**Isopentenyl-diphosphate Delta-isomerase 1 (Idi1), Cricetulus griseus [G3GR90]**

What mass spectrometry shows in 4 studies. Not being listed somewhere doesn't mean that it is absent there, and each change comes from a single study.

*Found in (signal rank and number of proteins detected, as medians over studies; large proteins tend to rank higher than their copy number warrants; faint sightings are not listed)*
  CHO-K1 cells | rank 820 of 3700 (4 studies, 290 to 2000)
  CHO-K1GS cells | rank 1400 of 4700 (1 study)

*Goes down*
  late death phase vs logarithmic phase [CHO-K1 suspension cells from bioreactor cultures]: 6.3× (n=2)